Protein YIPF (YIPF6), Sus scrofa [F1RZ19]

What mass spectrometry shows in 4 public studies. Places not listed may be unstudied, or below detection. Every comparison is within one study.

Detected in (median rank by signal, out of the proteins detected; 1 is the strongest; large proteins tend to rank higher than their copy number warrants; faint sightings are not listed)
pituitary gland	no. 1800 of 6400 (1 study)
pancreas	no. 3300 of 6900 (1 study)
anterior pituitary cells	no. 3300 of 6400 (1 study)
endometrium	no. 3300 of 5100 (1 study)